Title: Mus musculus Vacuolar ATPase assembly protein VMA12 (Vma12) [Q5SYH2]

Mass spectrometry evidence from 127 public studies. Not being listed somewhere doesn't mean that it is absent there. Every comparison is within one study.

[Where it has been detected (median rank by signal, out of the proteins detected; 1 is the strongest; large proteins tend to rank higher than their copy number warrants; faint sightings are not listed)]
- primary hepatocytes; rank 640 of 4900 (2 studies, 570 to 710)
- late 2-cell embryo; rank 710 of 5200 (2 studies, 660 to 760)
- late 1-cell embryo; rank 720 of 5200 (2 studies, 680 to 770)
- oocytes and preimplantation embryos; rank 520 of 2600 (1 study)
- MIN6 cells; rank 880 of 5600 (2 studies, 280 to 1500)
- MII oocytes; rank 890 of 5200 (3 studies, 620 to 1200)
- oocytes; rank 760 of 3600 (5 studies, 620 to 2200)
- metaphase II oocytes; rank 560 of 1600 (1 study)
- 1-cell embryo; rank 720 of 2000 (2 studies, 580 to 870)
- 4-cell embryo; rank 810 of 2000 (3 studies, 660 to 950)
- 2-cell embryo; rank 840 of 1800 (2 studies, 630 to 1000)
- full-grown oocytes; rank 1200 of 3200 (2 studies, 1100 to 1200)
- forebrain excitatory neurons; rank 1600 of 4700 (1 study)
- 8-cell embryo; rank 1100 of 2400 (3 studies, 720 to 1500)
- GT1-7 cells; rank 1600 of 4200 (1 study)
- germinal vesicle oocytes; rank 1500 of 3800 (2 studies, 620 to 2400)
- BV-2 cells; rank 2100 of 7100 (2 studies, 2000 to 2200)
- C2C12 myotubes; rank 1700 of 3600 (1 study)
- Hoxb8 progenitor cells; rank 2000 of 4800 (1 study)
- RAW264.7 cells; rank 2200 of 5700 (2 studies, 2100 to 2300)
- mini-oocytes; rank 2300 of 6000 (1 study)
- immortalized bone marrow-derived macrophages; rank 2100 of 5100 (3 studies, 1100 to 2200)
- embryonic stem cells; rank 2300 of 5600 (11 studies, middle half 1600 to 3100)
- J774A.1 cells; rank 2500 of 5900 (1 study)
- MEF cells; rank 2500 of 5100 (1 study)
- retina; rank 2800 of 5900 (4 studies, 2000 to 3600)
- CD8+ T cells; rank 3000 of 6800 (6 studies, 2400 to 4500)
- hematopoietic progenitor cells; rank 3000 of 6600 (1 study)
- B16-F10 cells; rank 3200 of 7400 (1 study)
- pancreatic cancer organoids; rank 2700 of 5100 (1 study)
- BMA3.1A7 cells; rank 2900 of 5500 (1 study)
- spermatocytes; rank 3200 of 7000 (1 study)
- NIH-3T3 cells; rank 3200 of 6200 (2 studies, 2400 to 3900)
- mast cells; rank 3300 of 6600 (1 study)
- hepatoma cells; rank 3800 of 8600 (1 study)
- intestinal crypts; rank 2600 of 4100 (1 study)
- CGR8 cells; rank 3200 of 6000 (1 study)
- bone marrow-derived macrophages; rank 3700 of 7800 (3 studies, 3400 to 5000)
- olfactory bulb; rank 2500 of 3600 (1 study)
- cortical neurons; rank 3500 of 6900 (3 studies, 3500 to 5100)
- activated CD4+ T cells; rank 2800 of 4400 (1 study)
- cultured microglia; rank 3600 of 7000 (1 study)
- embryonic fibroblasts; rank 4000 of 8500 (4 studies, 3700 to 4800)
- pancreas; rank 3800 of 7400 (2 studies, 3300 to 4200)
- cultured hippocampal neurons; rank 2900 of 4400 (1 study)
- cerebellum; rank 3700 of 7000 (2 studies, 2800 to 4600)
- hepatocytes; rank 3800 of 7100 (2 studies)
- E0771 cells; rank 3500 of 6000 (1 study)
- hypothalamus; rank 3700 of 6700 (2 studies, 2600 to 4800)
- testis; rank 4100 of 7800 (4 studies, 3700 to 5700)
- round spermatids; rank 3700 of 6100 (2 studies, 3300 to 4000)
- immortalized macrophages; rank 3400 of 4900 (1 study)
- T cells; rank 4200 of 7400 (1 study)
- spinal cord macrophages; rank 4500 of 8400 (1 study)
- cortex; rank 4000 of 6700 (1 study)
- gonadal white adipocytes; rank 4300 of 7600 (1 study)
- brain; rank 4700 of 8300 (5 studies, 3800 to 6100)
- MutuDC cells; rank 4200 of 6400 (1 study)
- lung fibroblasts; rank 4400 of 7100 (1 study)
- pancreatic islets; rank 4800 of 8400 (3 studies, 3400 to 5800)
- subcutaneous adipose tissue; rank 4900 of 8700 (1 study)
- cytotoxic T cells; rank 4100 of 6000 (3 studies, 3500 to 4500)
- visceral adipose tissue; rank 5000 of 8700 (1 study)
- spermatogonia; rank 4600 of 7300 (1 study)
- microglia; rank 4600 of 7400 (3 studies, 2900 to 5300)
- hippocampus; rank 4400 of 6800 (2 studies, 4200 to 4700)
- IMG microglial cells; rank 4900 of 7700 (2 studies, 4200 to 5600)
- liver; rank 5000 of 7900 (3 studies, 4500 to 6700)
- brown adipose tissue; rank 5200 of 7900 (1 study)
- pluripotent stem cells; rank 4900 of 7000 (1 study)
- Hepa 1-6 cells; rank 5300 of 7800 (1 study)
- kidney; rank 7000 of 11000 (1 study)

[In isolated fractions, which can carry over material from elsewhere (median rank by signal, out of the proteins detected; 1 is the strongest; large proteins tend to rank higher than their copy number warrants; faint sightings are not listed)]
- embryonic stem cells, nucleus; rank 330 of 6700 (1 study)
- GT1-7 cells, mitochondria; rank 740 of 3400 (1 study)
- J774 macrophages, light membranes; rank 840 of 3100 (1 study)
- GT1-7 cells, light organelle pellet; rank 960 of 3500 (1 study)
- bone marrow, membranes; rank 1900 of 8900 (1 study)

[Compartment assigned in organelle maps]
- endoplasmic reticulum and golgi apparatus; E14TG2a cells

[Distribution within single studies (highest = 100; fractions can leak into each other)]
- late 2-cell embryo 100, 4-cell embryo 100, late 1-cell embryo 95, MII oocytes 87, down to blastocyst 22
- BV-2 cells 100, microglia 41, cultured microglia 21
- fractions of 4T1 cells: 2800 g pellet 100, large extracellular vesicles 36, blebbisomes 19

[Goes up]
- LPS + IL-4 stimulation vs naive — primary B cells from mouse lymph nodes, activated in culture — 13× (n=3)
- activated vs naive — primary B cells from mouse lymph nodes — 2.3× (n=3)
- LPS and IL-4 (24 h) vs naive — CD19+ B cells sorted from lymph nodes of adult C57BL/6 mice — 1.6× (n=3)
- anti-IgM + anti-CD40 (40 h) vs naive — B cells purified from lymph nodes of adult C57BL/6 mice — 1.7× (n=3)
- anti-IgM + anti-CD40 + IL-4 (40 h) vs naive — B cells purified from lymph nodes of adult C57BL/6 mice — 1.5× (n=3)
- Compound 27 Elovl1 inhibitor (5 days) vs vehicle — cytoplasmic fraction of bone marrow cells from INR leukemic mice co-cultured with bone marrow endothelial cells — 2× (n=3)
- Mtch2 siRNA knockdown vs control siRNA — mitochondria isolated from immortalized mouse brown adipocytes differentiated in culture — 1.6× (n=4)
- sorafenib vs DMSO — C2C12 mouse myotubes — 1.5× (n=3)
- CD3/CD28 activation for 24 h vs non-stimulated, empty vector — primary CD4+ T cells from mice transduced with an empty vector — 1.9× (n=4)
- CD3/CD28 activation for 48 h vs non-stimulated, empty vector — primary CD4+ T cells from mice transduced with an empty vector — 2.4× (n=4)
- CD3/CD28 stimulation for 48 h vs not stimulated, Foxk1 knockout — CD8+ T cells from wild-type mice — 2.4× (n=4)
- wild-type C. rodentium-attached cells (6 dpi) vs uninfected — EpCAM+ colonic epithelial cells sorted from distal colon of C57BL/6 mice — 1.3× (n=3)
- CRM12 C. rodentium-attached cells (6 dpi) vs uninfected — EpCAM+ colonic epithelial cells sorted from distal colon of C57BL/6 mice — 1.4× (n=3)
- CYLD-deficient vs wild-type, day 3 of reprogramming — mouse embryonic fibroblasts and early iPSC colonies during reprogramming with Yamanaka factors — 1.5× (n=3)
- CYLD-deficient vs wild-type, day 4 of reprogramming — mouse embryonic fibroblasts and early iPSC colonies during reprogramming with Yamanaka factors — 1.5× (n=3)
- 6-AN/Cys@ZIF-8 (24 h) vs untreated — mouse Hepa1-6 hepatoma cells — 2× (n=4)
- LPS (24 h) vs untreated, in MARCKS knockout cells — immortalized mouse macrophages with CRISPR MARCKS knockout — 1.8× (n=3)
- wild-type Citrobacter rodentium infection vs uninfected — intestinal epithelial cells isolated from the colon of mice — 1.8× (n=2)
- advanced NASH (fibrotic) vs normal — liver of mice — 1.6× (n=8)
- 450 mOsm/l medium vs 350 mOsm/l control, both at 37 °C — quiescent primary lung fibroblasts from mice, grown to confluence in culture — 1.4× (n=2)
- osmotic stress (sucrose 450 mosm/L, 24 h) vs control medium, both mock transfected — mouse embryonic fibroblast (MEF) cells — 3.2× (n=5)
- osmotic stress (sucrose 450 mosm/L, 24 h) vs control medium, both Bpgm knockdown — mouse embryonic fibroblast (MEF) cells — 3.3× (n=5)
- postnatal day 15 vs day 10 — oocytes isolated from mouse ovaries — 1.9× (n=6)
- postnatal day 21 vs day 15 — oocytes isolated from mouse ovaries — 1.9× (n=6)
- beta-cell Vps41 knockout vs floxed control — pancreatic islets of female mice — 3.3× (n=3)
- zygotene vs leptotene spermatocytes — sorted male germ cells from mouse testis — 1.9× (n=3)
- cold (5 °C) vs thermoneutral (30 °C), 3 weeks — subcutaneous white adipose tissue of male C57BL/6J mice — 1.8× (n=5)

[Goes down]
- blastocyst vs full-grown oocyte — blastocysts from C57BL/6J female x PWK/PhJ male mice, cultured in vitro from 8-cell embryos vs full-grown oocytes of C57BL/6J female mice — quantified only in Full-grown oocyte (n=2)
- 4 weeks vs 1 week of age — brain of C57BL/6J mice — 1.6× (n=9)
- 72 h of epiblast-like cell induction vs untreated — mouse embryonic stem cells (E14TG2a) differentiated towards epiblast-like cells — 1.7× (n=4)
- serum/LIF steady state vs 2iL ground state — mouse E14Tg2a embryonic stem cells — 2.3× (n=3)
- epiblast-like stem cells (72 h) vs 2iL ground state — mouse E14Tg2a embryonic stem cells — 1.8× (n=3)
- 2iL to serum/LIF for 7 days vs 2iL — mouse E14Tg2a embryonic stem cells — 1.6× (n=3)
- XO vs XX wild type — female 1.8 XX mouse embryonic stem cells — 1.7× (n=6)
- 4F mini-oocytes (day 21) vs in vivo fully grown oocytes — oocyte-like cells (mini-oocytes) induced in culture from mouse embryonic stem cells vs fully grown oocytes collected from ovaries of mice — 2.4× (n=3)
- 8F mini-oocytes (day 21) vs in vivo fully grown oocytes — oocyte-like cells (mini-oocytes) induced in culture from mouse embryonic stem cells vs fully grown oocytes collected from ovaries of mice — 3.1× (n=3)
- early diplotene vs late pachytene spermatocytes — sorted male germ cells from mouse testis — 2.1× (n=3)

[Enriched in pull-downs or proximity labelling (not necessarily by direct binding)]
- FZD4-BioID pull-down vs GFP-BioID pull-down — streptavidin pull-downs of V5-FZD4-BioID from mouse bEnd.3 brain endothelial cells vs streptavidin pull-downs of GFP-BioID from mouse bEnd.3 brain endothelial cells — 27× (n=2)
- HDAC1-FLAG pull-down vs control pull-down — anti-FLAG pull-downs from mouse embryonic fibroblasts — quantified only in HDAC1-FLAG (n=4)

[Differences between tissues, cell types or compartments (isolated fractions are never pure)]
- exosomes vs parental cell lysate — Mus musculus T-cell blasts — 64× higher (n=3)
- TIS vs parental cell lysate — Mus musculus T-cell blasts — 12× higher (n=3)
- exosomes vs parental cell lysate — Mus musculus T-cell blasts — 38× higher (n=3)